# rpl23 (Large ribosomal subunit protein uL14) in Danio rerio

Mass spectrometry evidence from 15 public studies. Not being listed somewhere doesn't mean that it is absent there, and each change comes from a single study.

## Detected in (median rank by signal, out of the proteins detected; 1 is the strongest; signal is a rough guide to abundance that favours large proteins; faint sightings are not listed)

- retina [rank 45 of 1300 (1 study)]
- embryo [rank 110 of 5700 (2 studies, 76 to 140)]
- PAC2 cells [rank 200 of 6400 (1 study)]
- endothelial cells [rank 110 of 2000 (1 study)]
- liver [rank 160 of 3000 (2 studies, 92 to 230)]
- brain [rank 180 of 800 (1 study)]
- larval trunk [rank 470 of 5700 (1 study)]
- larva [rank 250 of 1300 (3 studies, 170 to 480)]
- atrium [rank 870 of 5300 (1 study)]
- testis [rank 410 of 1100 (1 study)]
- sperm [rank 870 of 4700 (1 study)]
- ventricle [rank 1200 of 5000 (1 study)]

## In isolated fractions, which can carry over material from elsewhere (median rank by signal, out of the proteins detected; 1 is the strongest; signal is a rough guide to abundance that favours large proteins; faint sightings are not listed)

- lens, cortex [rank 100 of 1600 (1 study)]
- lens, nucleus [rank 170 of 1500 (1 study)]